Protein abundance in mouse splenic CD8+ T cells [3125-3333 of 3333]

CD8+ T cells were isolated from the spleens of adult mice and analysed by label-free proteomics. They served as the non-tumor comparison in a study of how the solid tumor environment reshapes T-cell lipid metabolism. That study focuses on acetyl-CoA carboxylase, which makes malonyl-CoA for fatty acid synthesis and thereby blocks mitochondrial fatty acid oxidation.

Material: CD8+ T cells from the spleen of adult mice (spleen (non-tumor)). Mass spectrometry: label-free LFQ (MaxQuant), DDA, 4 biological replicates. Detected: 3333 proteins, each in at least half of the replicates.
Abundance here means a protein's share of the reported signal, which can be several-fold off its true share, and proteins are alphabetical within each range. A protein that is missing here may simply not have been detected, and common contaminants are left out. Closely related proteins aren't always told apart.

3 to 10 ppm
symbol	protein name
Apmap	Adipocyte plasma membrane-associated protein
Arfgef2	Brefeldin A-inhibited guanine nucleotide-exchange protein 2
Arhgap27	Rho GTPase-activating protein 27
Arpc1a	Actin-related protein 2/3 complex subunit 1A
Atf7	Cyclic AMP-dependent transcription factor ATF-7
Btaf1	B-TFIID TATA-box binding protein associated factor 1
Card19	Caspase recruitment domain-containing protein 19
Ccdc124	Coiled-coil domain-containing protein 124
Cep192	Centrosomal protein 192
Cetn3	Centrin-3
Chkb	Choline/ethanolamine kinase
Clpx	ATP-dependent clpX-like chaperone, mitochondrial
Cnpy3	Protein canopy homolog 3
Dpp7	Dipeptidyl peptidase 2
Ehmt1	Histone-lysine N-methyltransferase EHMT1
F8a1	40-kDa huntingtin-associated protein
Fbll1	RNA 2'-O-methyltransferase FBLL1
Gale	UDP-glucose 4-epimerase
Gtf2h2	General transcription factor IIH subunit 2
Hdac4	Histone deacetylase 4
Htatip2	Protein HTATIP2
Idua	Alpha-L-iduronidase
Ikbke	Inhibitor of nuclear factor kappa-B kinase subunit epsilon
Inf2	Inverted formin-2
Irf2	Interferon regulatory factor 2
Iscu	Iron-sulfur cluster assembly enzyme ISCU
Kif13b	Kinesin-like protein
Lman1	Protein ERGIC-53
Ltv1	Protein LTV1 homolog
Med11	Mediator of RNA polymerase II transcription subunit 11
Med22	Mediator of RNA polymerase II transcription subunit 22
Med8	Mediator of RNA polymerase II transcription subunit 8
Mff	Mitochondrial fission factor
Mia3	MIA SH3 domain ER export factor 3
Mios	GATOR2 complex protein MIOS
Mplkip	M-phase-specific PLK1-interacting protein
Mrpl53	Large ribosomal subunit protein mL53
Mtmr3	Phosphatidylinositol-3,5-bisphosphate 3-phosphatase MTMR3
Ndufb11	NADH dehydrogenase [ubiquinone] 1 beta subcomplex subunit 11, mitochondrial
Ndufb2	NADH dehydrogenase [ubiquinone] 1 beta subcomplex subunit 2, mitochondrial
Nedd4	E3 ubiquitin-protein ligase NEDD4
Nsdhl	Sterol-4-alpha-carboxylate 3-dehydrogenase, decarboxylating
Nudt9	ADP-ribose pyrophosphatase, mitochondrial
Pars2	Probable proline--tRNA ligase, mitochondrial
Pcid2	PCI domain-containing protein 2
Pes1	Pescadillo homolog
Poldip3	Polymerase delta-interacting protein 3
Ppic	Peptidyl-prolyl cis-trans isomerase C
Q3TTL0	Uncharacterized protein C3orf38 homolog
Rars2	Probable arginine--tRNA ligase, mitochondrial
Rpp14	Ribonuclease P protein subunit p14
Rpp25l	Ribonuclease P protein subunit p25-like protein
Rsbn1l	Round spermatid basic protein 1-like
Rsl1d1	Ribosomal L1 domain-containing protein 1
Sema4a	Semaphorin-4A
Serpina1c/Serpina1a	Alpha-1-antitrypsin 1-3
Setd1b	Histone-lysine N-methyltransferase SETD1B
Shc1	SHC-transforming protein 1
Sigirr	Single Ig IL-1-related receptor
Sirt1	NAD-dependent protein deacetylase sirtuin-1
Slc25a1	Tricarboxylate transport protein, mitochondrial
Ssna1	Microtubule nucleation factor SSNA1
Surf2	Surfeit locus protein 2
Thg1l	Probable tRNA(His) guanylyltransferase
Timm23	Mitochondrial import inner membrane translocase subunit Tim23
Trim26	Tripartite motif-containing protein 26
Tubb3	Tubulin beta-3 chain
Ube2o	(E3-independent) E2 ubiquitin-conjugating enzyme UBE2O
Usf1	Upstream stimulatory factor 1
Usp19	Ubiquitin carboxyl-terminal hydrolase 19
Vsir	V-type immunoglobulin domain-containing suppressor of T-cell activation
Yars2	Tyrosine--tRNA ligase, mitochondrial
Zbtb2	Zinc finger and BTB domain containing 2
Zmym2	Zinc finger MYM-type protein 2

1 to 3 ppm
symbol	name
Aagab	Alpha- and gamma-adaptin-binding protein p34
Acsl1	Long-chain-fatty-acid--CoA ligase 1
Adat2	tRNA-specific adenosine deaminase 2
Adat3	Probable inactive tRNA-specific adenosine deaminase-like protein 3
Aldh7a1	Alpha-aminoadipic semialdehyde dehydrogenase
Ampd3	AMP deaminase 3
Arhgap26	Rho GTPase-activating protein 26
Arsa	Arylsulfatase A
Atpaf1	ATP synthase mitochondrial F1 complex assembly factor 1
Aven	Cell death regulator Aven
Banp	Protein BANP
Bcl7c	B-cell CLL/lymphoma 7 protein family member C
Brap	BRCA1-associated protein
Ccdc51	Mitochondrial potassium channel
Ccdc69	Coiled-coil domain-containing protein 69
Cdc73	Parafibromin
Chmp1b1/Chmp1b2	Charged multivesicular body protein 1B1
Cnot8	CCR4-NOT transcription complex subunit 8
Commd5	COMM domain-containing protein 5
Comtd1	Catechol O-methyltransferase domain-containing protein 1
Cpm	Carboxypeptidase M
Cpt1a	Carnitine O-palmitoyltransferase 1, liver isoform
Crip2	Cysteine-rich protein 2
Crybg1	Crystallin beta-gamma domain containing 1
Dcaf5	DDB1- and CUL4-associated factor 5
Dcun1d5	DCN1-like protein 5
Ddx59	Probable ATP-dependent RNA helicase DDX59
Dis3l	DIS3-like exonuclease 1
Dnajc13	DnaJ heat shock protein family (Hsp40) member C13
Dph6	Diphthine--ammonia ligase
Eea1	Early endosome antigen 1
Ercc1	DNA excision repair protein ERCC-1
Exoc3	Exocyst complex component 3
Exoc6	Exocyst complex component 6
Fam32a	Protein FAM32A
Fam91a1	Protein FAM91A1
Fibp	Acidic fibroblast growth factor intracellular-binding protein
Gaa	Lysosomal alpha-glucosidase
Gga3	ADP-ribosylation factor-binding protein GGA3
Golga4	Golgin subfamily A member 4
Gpatch1	G patch domain-containing protein 1
Grk6/Grk5	G protein-coupled receptor kinase 6
Grsf1	G-rich sequence factor 1
Gtf2h1	General transcription factor IIH subunit 1
Gzmb	Granzyme B(G,H)
H2-Ab1	H-2 class II histocompatibility antigen, A beta chain
Hacd3	Very-long-chain (3R)-3-hydroxyacyl-CoA dehydratase 3
Heatr5b	HEAT repeat-containing protein 5B
Hk2	Hexokinase-2
Ifrd1	Interferon-related developmental regulator 1
Iigp1	Interferon-inducible GTPase 1
Il4i1	L-amino-acid oxidase
Kat5	Histone acetyltransferase KAT5
Klc4	Kinesin light chain 4
Kpna2	Importin subunit alpha-1
Lamp2	Lysosome-associated membrane glycoprotein 2
Lancl2	LanC-like protein 2
Leng8	Leukocyte receptor cluster member 8 homolog
Lrrc59	Leucine-rich repeat-containing protein 59
Lrrc8c	Volume-regulated anion channel subunit LRRC8C
Man1a1	Mannosyl-oligosaccharide 1,2-alpha-mannosidase IA
Man2a1	Alpha-mannosidase 2
Map4k2	Mitogen-activated protein kinase kinase kinase kinase 2
Map4k4	Mitogen-activated protein kinase kinase kinase kinase 4
Med14	Mediator of RNA polymerase II transcription subunit 14
Mier1	Mesoderm induction early response protein 1
Mif4gd	MIF4G domain-containing protein
Mrpl47	Large ribosomal subunit protein uL29m
Mrps9	Small ribosomal subunit protein uS9m
Mtmr12	Myotubularin-related protein 12
Mtor	Serine/threonine-protein kinase mTOR
Myo9b	Unconventional myosin-IXb
Nab1	NGFI-A-binding protein 1
Nacc1	Nucleus accumbens-associated protein 1
Naf1	H/ACA ribonucleoprotein complex non-core subunit NAF1
Nbas	Neuroblastoma amplified sequence
Ncor2	Nuclear receptor corepressor 2
Nes	Nestin
Nfkbia	NF-kappa-B inhibitor alpha
Ntmt1	N-terminal Xaa-Pro-Lys N-methyltransferase 1
Nudt11/Nudt10/Nudt4	Diphosphoinositol polyphosphate phosphohydrolase 3-beta
Orc4	Origin recognition complex subunit 4
Oxr1	Oxidation resistance protein 1
Parp1	Poly [ADP-ribose] polymerase 1
Parp2	Poly [ADP-ribose] polymerase 2
Pitpnc1	Cytoplasmic phosphatidylinositol transfer protein 1
Plcb2	1-phosphatidylinositol 4,5-bisphosphate phosphodiesterase beta-2
Pno1	RNA-binding protein PNO1
Pold4	DNA polymerase delta subunit 4
Polr3c	DNA-directed RNA polymerase III subunit RPC3
Ppox	Protoporphyrinogen oxidase
Prim2	DNA primase large subunit
Prkar2b	cAMP-dependent protein kinase type II-beta regulatory subunit
Ptpra	Receptor-type tyrosine-protein phosphatase alpha
Ptpre	Receptor-type tyrosine-protein phosphatase epsilon
Pus3	tRNA pseudouridine(38/39) synthase
Rab5b	Ras-related protein Rab-5B
Rap2b/Rap2a	Ras-related protein Rap-2b
Rapgef6	Rap guanine nucleotide exchange factor (GEF) 6
Rmdn1	Regulator of microtubule dynamics protein 1
Rtf2	Replication termination factor 2
Sdhaf2	Succinate dehydrogenase assembly factor 2, mitochondrial
Sephs2	Selenide, water dikinase 2
Sfxn2	Sideroflexin-2
Shpk	Sedoheptulokinase
Sik3	Serine/threonine-protein kinase SIK3
Smtn	Smoothelin
Sntb1	Beta-1-syntrophin
Sorl1	Sortilin-related receptor
Stxbp5	Syntaxin-binding protein 5
Sumf2	Inactive C-alpha-formylglycine-generating enzyme 2
Tbc1d9b	TBC1 domain family member 9B
Ten1	CST complex subunit TEN1
Thap12	52 kDa repressor of the inhibitor of the protein kinase
Tor2a	Torsin-2A
Ttc7a	Tetratricopeptide repeat protein 7A
Ube3c	Ubiquitin-protein ligase E3C
Uckl1	Uridine-cytidine kinase-like 1
Vapa	Vesicle-associated membrane protein-associated protein A
Wdr11	WD repeat-containing protein 11
Wdr48	WD repeat-containing protein 48
Xdh	Xanthine dehydrogenase/oxidase
Ythdf1	YTH domain-containing family protein 1
Znf451	E3 SUMO-protein ligase ZNF451

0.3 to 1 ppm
gene	protein
Eeig1	Early estrogen-induced gene 1 protein
Fbxw11	F-box/WD repeat-containing protein 11
Heatr6	HEAT repeat-containing protein 6
Nde1/Ndel1	Nuclear distribution protein nudE homolog 1
Nxn	Nucleoredoxin
Plekha1	Pleckstrin homology domain-containing family A member 1
Spin1	Spindlin-1
Tgs1	Trimethylguanosine synthase
Traf6	TNF receptor-associated factor 6
Vps39	Vam6/Vps39-like protein

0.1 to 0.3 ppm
symbol	description
Cdk13	Cyclin-dependent kinase 13